# Cer 19:1;O2/23:0

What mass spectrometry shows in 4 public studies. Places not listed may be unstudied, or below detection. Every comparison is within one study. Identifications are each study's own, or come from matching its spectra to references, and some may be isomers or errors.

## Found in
- blood plasma (Homo sapiens) — 2 studies
- blood plasma (Mus musculus) — 1 study

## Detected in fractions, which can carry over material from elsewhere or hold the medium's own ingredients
- kidney cortex, mitochondria (Rattus norvegicus) — 1 study

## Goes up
- blood plasma of adult male FVB/NJ mice; streptozotocin-induced diabetes (16 weeks) vs non-diabetic vehicle: 2-fold (n=6)